**Akkermansia muciniphila Amuc_1397, Histidine--tRNA ligase [B2UKU8]**

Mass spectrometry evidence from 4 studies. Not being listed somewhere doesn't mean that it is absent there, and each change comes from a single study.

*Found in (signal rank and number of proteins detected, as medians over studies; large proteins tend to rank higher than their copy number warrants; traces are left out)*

cultured cells [no. 350 of 1100 (2 studies, 340 to 370)]
feces (Mus musculus with Bacteroides caecimuris with Akkermansia muciniphila) [no. 2400 of 3900 (1 study)]

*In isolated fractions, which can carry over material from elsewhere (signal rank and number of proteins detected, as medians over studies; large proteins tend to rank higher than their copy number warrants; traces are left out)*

cultured cells, EV-free supernatant [no. 290 of 1000 (1 study)]

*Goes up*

added Akkermansia muciniphila vs Bacteroides caecimuris alone, in control mice, in feces of gnotobiotic mice colonized with Bacteroides caecimuris: quantified only in wild type, +Akkermansia (n=6)
added Akkermansia muciniphila vs Bacteroides caecimuris alone, in Hsp60-deleted mice, in feces of gnotobiotic mice colonized with Bacteroides caecimuris: quantified only in Hsp60 deletion, +Akkermansia (n=6)

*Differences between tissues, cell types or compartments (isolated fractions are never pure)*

extracellular vesicles vs EV-free supernatant, in secreted fractions of Akkermansia muciniphila culture medium: 45x lower (n=3)